## CHLRE_06g278255v5 (Uncharacterized protein) in Chlamydomonas reinhardtii

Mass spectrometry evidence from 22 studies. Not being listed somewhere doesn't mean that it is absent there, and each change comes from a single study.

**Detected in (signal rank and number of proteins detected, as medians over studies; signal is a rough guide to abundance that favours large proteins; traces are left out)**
cultured cells — rank 450 of 2600 (19 studies, middle half 290 to 660)

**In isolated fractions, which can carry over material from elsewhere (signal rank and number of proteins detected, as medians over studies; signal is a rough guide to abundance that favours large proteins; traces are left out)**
cultured cells, thylakoid membranes — rank 88 of 1300 (1 study)
cultured cells, membranes — rank 110 of 1800 (1 study)
thylakoids, BN-PAGE gel region — rank 110 of 820 (1 study)
cultured cells, thylakoids — rank 400 of 2200 (1 study)

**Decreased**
high light for 24 h vs normal light, in Chlamydomonas reinhardtii cells grown photoautotrophically in TP medium (strains CC-124, CC-125 and CC-4375 IFT46::YFP): 2-fold (n=12)

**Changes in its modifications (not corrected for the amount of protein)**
T450 phosphorylation (CHLRE_06g278255v5): PetD ΔN vs wild type, in Chlamydomonas reinhardtii cells: quantified only in PetD ΔN (n=4)